ANAPC4, Anaphase-promoting complex subunit 4 in Homo sapiens (entries 1 to 175 of 351)

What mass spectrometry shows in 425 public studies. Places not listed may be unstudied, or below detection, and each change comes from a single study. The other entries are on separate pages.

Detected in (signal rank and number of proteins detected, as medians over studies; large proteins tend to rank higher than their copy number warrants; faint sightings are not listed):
soleus muscle: no. 660 of 5800 (1 study)
anterior lens capsule: no. 1400 of 5500 (1 study)
D283 Med cells: no. 2000 of 9600 (1 study)
urothelial cells (Homo sapiens with BK polyomavirus): no. 2100 of 7500 (1 study)
urothelial cells: no. 2100 of 7500 (1 study)
renal proximal tubular epithelial cells (Homo sapiens with BK polyomavirus): no. 2200 of 7500 (1 study)
cardiac organoids: no. 2100 of 6600 (1 study)
glioma stem cells: no. 2200 of 7000 (3 studies, 1800 to 2500)
Flp-In T-REx 293 cells: no. 2400 of 8300 (1 study)
MDA-MB-231-LM2 cells: no. 2000 of 5600 (1 study)
colon cancer cells: no. 2100 of 6100 (1 study)
renal proximal tubular epithelial cells: no. 2400 of 7500 (1 study)
MEG-01 cells: no. 2400 of 7300 (2 studies, 1900 to 2800)
SUM159PT cells: no. 2300 of 6400 (3 studies, 2200 to 4300)
iPSC-derived midbrain progenitor cells: no. 2400 of 6700 (1 study)
Caco-2 cells: no. 2200 of 5500 (2 studies, 1700 to 2700)
BxPC-3 cells: no. 1700 of 3400 (2 studies)
patient-derived tumoroids: no. 2400 of 6600 (1 study)
LX-2 cells: no. 2600 of 7300 (2 studies, 1200 to 3900)
LM2 cells: no. 2600 of 7400 (1 study)
osteosarcoma cells: no. 2500 of 7100 (1 study)
cultured cancer cells: no. 2800 of 8300 (1 study)
cultured breast cell line: no. 2600 of 6900 (1 study)
KM12 cells: no. 2500 of 6700 (1 study)
vertebra: no. 2300 of 5700 (1 study)
induced pluripotent stem cells: no. 2800 of 7800 (12 studies, middle half 2200 to 3600)
DLD-1 cells: no. 3000 of 8900 (3 studies, 2800 to 4100)
giant cell tumor of bone cells: no. 2600 of 7000 (1 study)
LS180 cells: no. 3300 of 11000 (1 study)
A549 cells (Homo sapiens with Influenza A virus): no. 2900 of 8600 (3 studies, 2500 to 3700)
CD4+ T cells: no. 2800 of 7700 (2 studies, 2700 to 3000)
JJN-3 cells: no. 3000 of 8400 (1 study)
pelvis: no. 2400 of 5400 (1 study)
EA.hy926 cells: no. 2900 of 7900 (2 studies, 890 to 4900)
SCaBER cells: no. 2400 of 5400 (1 study)
A2780 cells: no. 2800 of 7300 (3 studies, 2500 to 4200)
skeletal muscle: no. 2400 of 5100 (1 study)
NCI-H660 cells: no. 3300 of 9500 (1 study)
A673 cells: no. 2700 of 6300 (1 study)
H1299 cells: no. 3000 of 7500 (2 studies, 1500 to 4500)
bone marrow mesenchymal stem cells: no. 2900 of 7100 (1 study)
NCI-H929 cells: no. 3200 of 8500 (1 study)
LS174T cells: no. 2700 of 6000 (1 study)
pancreatic cancer cells: no. 2900 of 7000 (2 studies, 2200 to 3600)
AML cells: no. 2600 of 5700 (1 study)
H441 cells: no. 3100 of 7700 (2 studies, 2400 to 3800)
H460 cells: no. 2900 of 6500 (1 study)
SK-BR-3 cells: no. 2700 of 5600 (1 study)
HEK293T cells (Homo sapiens with Severe acute respiratory syndrome coronavirus 2): no. 2600 of 5200 (1 study)
neural progenitor cells: no. 3100 of 7500 (2 studies, 2700 to 3500)
HEK293T cells: no. 3000 of 7200 (19 studies, middle half 2600 to 3800)
TIG-3 cells: no. 2900 of 6700 (1 study)
pluripotent stem cells: no. 2700 of 5600 (1 study)
EGI-1 cells: no. 2800 of 5800 (1 study)
A549-ACE2 cells: no. 2900 of 6300 (1 study)
MV4-11 cells: no. 3200 of 7400 (3 studies, 2900 to 3900)
A549 cells (Homo sapiens with Human adenovirus C serotype 5): no. 2800 of 5600 (1 study)
iPSC-derived dopaminergic neurons: no. 3500 of 8800 (1 study)
OCI-Ly1 cells: no. 3300 of 7900 (1 study)
LNCaP cells: no. 3000 of 6600 (3 studies, 2800 to 3900)
embryonic stem cells: no. 3200 of 7200 (5 studies, 2300 to 5600)
colorectal cancer organoids: no. 3000 of 6400 (1 study)
trophectoderm-like cells: no. 3500 of 8600 (1 study)
A549-ACE2 cells (Homo sapiens with Severe acute respiratory syndrome coronavirus 2): no. 3000 of 6300 (1 study)
iPSC-derived endothelial cells: no. 3100 of 6700 (1 study)
22Rv1 cells: no. 2900 of 5900 (2 studies, 1900 to 3900)
cholangiocytes: no. 3300 of 7500 (1 study)
MDA-MB-231 cells: no. 3000 of 6300 (12 studies, middle half 1900 to 4000)
PANC-1 cells: no. 3500 of 8400 (3 studies, 500 to 4400)
T47D cells: no. 2900 of 5700 (2 studies, 2500 to 3400)
PSN1 cells: no. 3700 of 8900 (1 study)
HL-60 cells: no. 2900 of 5600 (2 studies, 2700 to 3100)
iPSC-derived macrophages: no. 3700 of 9100 (1 study)
osteoblasts: no. 3300 of 7100 (1 study)
MDA-MB-468 cells: no. 3600 of 8200 (2 studies, 2400 to 4800)
iPSC-derived cardiomyocytes: no. 3200 of 6500 (3 studies, 3000 to 3900)
LS1034 cells: no. 3500 of 7900 (1 study)
lymphoma cell lines: no. 3800 of 9100 (1 study)
HaCaT cells: no. 3600 of 8400 (3 studies, 3400 to 5100)
DU145 cells: no. 3100 of 6000 (1 study)
HT-1080 cells: no. 3700 of 8500 (2 studies, 3100 to 4300)
Hs 578T cells: no. 3000 of 5500 (1 study)
Ramos cells: no. 2700 of 4500 (3 studies, 2600 to 2900)
blood platelets: no. 2600 of 4100 (1 study)
skull: no. 2900 of 5100 (1 study)
keratinocytes: no. 2800 of 4900 (1 study)
GP2d cells: no. 3200 of 6200 (1 study)
A549 cells (Homo sapiens with Simian adenovirus Y25 with Severe acute respiratory syndrome coronavirus 2): no. 3300 of 6400 (1 study)
IGROV1 cells: no. 2900 of 5200 (1 study)
T-REx-293 cells: no. 3400 of 7100 (2 studies, 3300 to 3500)
iPSC-derived neurons: no. 3700 of 8100 (3 studies, 2300 to 4500)
HCT116 cells: no. 3400 of 6700 (16 studies, middle half 3100 to 4000)
endothelial colony forming cells: no. 3800 of 8300 (1 study)
SW480 cells: no. 3700 of 8200 (4 studies, 2600 to 4300)
HEK293 Flp-In cells: no. 3800 of 8400 (1 study)
GSC456 glioblastoma stem cells: no. 3400 of 7000 (1 study)
dermal microvascular endothelial cells: no. 3400 of 6700 (2 studies, 2600 to 4100)
MCF-7 cells: no. 3500 of 7200 (13 studies, middle half 3100 to 4100)
prostate cancer cells: no. 4100 of 9600 (1 study)
HMC3 cells: no. 3700 of 8100 (2 studies, 2800 to 4600)
THP-1 cells: no. 3200 of 6100 (8 studies, middle half 2700 to 3800)
OVSAHO cells: no. 2900 of 5000 (1 study)
A549 cells: no. 3600 of 7200 (17 studies, middle half 3100 to 4500)
K562 cells: no. 3300 of 6200 (20 studies, middle half 2500 to 3800)
melanoma cells: no. 3600 of 7400 (1 study)
Jurkat cells: no. 3600 of 7100 (10 studies, middle half 2800 to 3800)
HEK293 cells: no. 3600 of 7200 (22 studies, middle half 2900 to 4100)
hTERT RPE-1 cells: no. 3700 of 7800 (2 studies, 2800 to 4700)
HMy2.C1R cells: no. 3700 of 7700 (1 study)
SH-SY5Y cells: no. 3700 of 7500 (9 studies, middle half 3600 to 4500)
A-498 cells: no. 3700 of 7400 (1 study)
HFFF-TERT fibroblasts (Homo sapiens with human cytomegalovirus): no. 3600 of 7300 (1 study)
memory T cells: no. 3200 of 5500 (1 study)
HAP1 cells: no. 3600 of 7100 (10 studies, middle half 3300 to 3700)
BT-474 cells: no. 3400 of 6100 (3 studies, 2200 to 3700)
vertebra bone marrow: no. 3200 of 5400 (1 study)
AC16 cells: no. 3500 of 6500 (2 studies, 3400 to 3600)
embryoid bodies: no. 3700 of 7200 (1 study)
BE(2)-C cells: no. 3800 of 7400 (1 study)
PC-3 cells: no. 3800 of 7500 (3 studies, 3800 to 4900)
LM3 cells: no. 3200 of 5300 (1 study)
A375 cells: no. 3500 of 6500 (8 studies, middle half 3300 to 3900)
THP-1 cells (Homo sapiens with Semliki Forest virus): no. 3100 of 4900 (1 study)
HepG2 cells: no. 3900 of 7800 (11 studies, middle half 3400 to 4800)
MelJuSo cells: no. 3600 of 6700 (1 study)
coronary artery smooth muscle cells: no. 2800 of 4000 (1 study)
MEL202 R625G-DEG cells: no. 3900 of 7900 (1 study)
ovarian clear cell carcinoma cells: no. 3400 of 6100 (1 study)
RC-K8 cells: no. 3900 of 7800 (1 study)
BT-20 cells: no. 4000 of 8100 (1 study)
NB1 cells: no. 4000 of 8300 (2 studies, 3800 to 4300)
HCT-15 cells: no. 3300 of 5400 (1 study)
MCF10A cells: no. 3800 of 7400 (3 studies, 1900 to 4700)
MRC-5 cells: no. 3400 of 5900 (1 study)
293T cells (Homo sapiens with Severe acute respiratory syndrome coronavirus 2): no. 3900 of 7600 (1 study)
293T cells: no. 3900 of 7600 (1 study)
Flp-In 293 cells: no. 3900 of 7700 (1 study)
U-87 MG cells: no. 4000 of 7900 (2 studies, 3200 to 4800)
SK-N-BE(2) cells: no. 3700 of 6800 (2 studies, 3300 to 4100)
mammary epithelial and breast cancer cell lines: no. 3000 of 4300 (1 study)
NIH:OVCAR-3 cells: no. 3200 of 4900 (1 study)
skull bone marrow: no. 3000 of 4300 (1 study)
AMO-1 cells: no. 3300 of 5300 (1 study)
RKO cells: no. 3800 of 7000 (3 studies, 3300 to 4800)
U2OS cells: no. 4000 of 7800 (6 studies, 2600 to 5200)
HT-29 cells: no. 4400 of 9100 (3 studies, 3800 to 4900)
Huh7 cells (Homo sapiens with Severe acute respiratory syndrome coronavirus 2): no. 4000 of 7600 (1 study)
iPSC-derived cardiomyocyte differentiation culture: no. 3000 of 4400 (1 study)
NCI-H1568 cells: no. 3900 of 7200 (1 study)
OVCAR-3 cells: no. 4300 of 8700 (2 studies, 3700 to 4900)
U1 cells (Homo sapiens with Human immunodeficiency virus 1): no. 3700 of 6400 (1 study)
neural stem cells: no. 4200 of 8400 (2 studies, 3800 to 4700)
ES-2 cells: no. 3200 of 4800 (1 study)
1321N1 cells: no. 4800 of 11000 (1 study)
AGS cells: no. 3800 of 6500 (2 studies, 2600 to 4900)
U937 cells: no. 3900 of 6800 (2 studies, 3700 to 4100)
MM.1S cells: no. 3900 of 6800 (5 studies, 3100 to 4200)
OV81.2 cells: no. 4000 of 7200 (1 study)
MRC-5 cells (Homo sapiens with Simian adenovirus Y25 with Severe acute respiratory syndrome coronavirus 2): no. 3600 of 5900 (1 study)
iPSC-derived neuronal cells: no. 4100 of 7600 (1 study)
CD8+ CAR-T cells: no. 3800 of 6400 (1 study)
telencephalic organoids: no. 3600 of 5900 (1 study)
SW1463 cells: no. 4400 of 8600 (1 study)
MFM223 and MDA-MB-231 cells: no. 4000 of 6900 (1 study)
A431 cells: no. 4300 of 8000 (2 studies, 4200 to 4300)
TT cells: no. 4300 of 8100 (1 study)
bladder cancer cell lines: no. 3300 of 4900 (1 study)
MM6 cells: no. 3700 of 5900 (1 study)
UM-UC-3 cells: no. 3500 of 5200 (1 study)
peripheral blood mononuclear cells: no. 3600 of 5700 (2 studies, 3500 to 3800)
HaCaT cells (Homo sapiens with Human alphaherpesvirus 1): no. 3700 of 5800 (1 study)
choroid plexus organoids: no. 3800 of 6300 (1 study)
fibroblasts: no. 3800 of 6200 (2 studies, 3200 to 4400)
A375R cells: no. 3700 of 5600 (1 study)
lentoid bodies: no. 4600 of 8700 (1 study)